# CAPZB F-actin-capping protein subunit beta, Equus caballus [A0A5F5PR53]

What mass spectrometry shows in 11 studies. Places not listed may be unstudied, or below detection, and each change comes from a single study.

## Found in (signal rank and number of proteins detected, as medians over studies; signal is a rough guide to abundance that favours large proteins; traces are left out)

* myofibroblasts: rank 210 of 3200 (1 study)
* common digital extensor tendon: rank 280 of 3800 (1 study)
* articular cartilage: rank 260 of 3000 (1 study)
* superficial digital flexor tendon: rank 330 of 4600 (1 study)
* deep digital flexor tendon: rank 360 of 3900 (1 study)
* synovial fluid: rank 150 of 670 (1 study)
* uterine fluid: rank 150 of 360 (1 study)
* sperm: rank 140 of 200 (1 study)
* dental pulp: rank 310 of 880 (1 study)
* endometrium: rank 530 of 2000 (1 study)
* left atrium: rank 1400 of 3100 (3 studies, 1300 to 2100)
* right atrium: rank 1800 of 3900 (2 studies, 1400 to 2200)
* left ventricle: rank 1900 of 3600 (2 studies, 1600 to 2200)
* right ventricle: rank 2200 of 4600 (1 study)